== Polar metabolites in the 2 cm root segment of the Arabidopsis thaliana sweet4 mutant ==

SWEET4 is a hexose uniporter that moves glucose and fructose across cell membranes. sweet4 mutant Arabidopsis plants were grown for three weeks on ArtSoil, and the root segment nearest the tip was analysed by GC-MS of derivatized polar extracts.

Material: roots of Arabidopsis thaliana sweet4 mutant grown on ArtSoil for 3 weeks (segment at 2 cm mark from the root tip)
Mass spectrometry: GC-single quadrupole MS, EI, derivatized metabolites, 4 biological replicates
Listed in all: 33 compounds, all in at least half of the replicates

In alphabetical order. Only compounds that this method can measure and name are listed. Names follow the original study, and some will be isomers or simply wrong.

molecule	seen in
Alanine	4/4
Asparagine	4/4
Aspartic acid	4/4
Citric acid or Isocitric acid	4/4
Fructose	4/4
Fumaric acid	4/4
GABA	4/4
Gluconic acid	4/4
Glucose	4/4
Glutamic acid	4/4
Glutamine	4/4
Glyceric acid	4/4
Glycerol	4/4
Glycine	4/4
Hexose phosphate	4/4
Isoleucine	4/4
Leucine	4/4
Lysine	4/4
Malic acid	4/4
Mannitol	4/4
Methionine	4/4
myo-Inositol	4/4
Phenylalanine	4/4
Proline	4/4
Pyroglutamic acid	4/4
Pyruvic acid	4/4
Raffinose	3/4
Serine	4/4
Sorbitol	4/4
Succinic acid	4/4
Sucrose	4/4
Threonine	4/4
Valine	4/4

Mannitol and sorbitol are not characteristic Arabidopsis metabolites, and the soil-grown roots may carry some microbial contribution.